RS17 (40S ribosomal protein S17) in Salmo salar

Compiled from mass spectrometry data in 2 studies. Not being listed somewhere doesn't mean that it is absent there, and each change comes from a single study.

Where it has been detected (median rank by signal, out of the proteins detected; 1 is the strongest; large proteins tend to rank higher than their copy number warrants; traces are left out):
- pituitary gland; #560 of 9400 (1 study)
- skin mucus; #310 of 860 (1 study)
- telencephalon; #1900 of 9700 (1 study)
- medulla oblongata; #2100 of 9100 (1 study)
- optic tectum; #2400 of 9400 (1 study)
- cerebellum; #3500 of 9300 (1 study)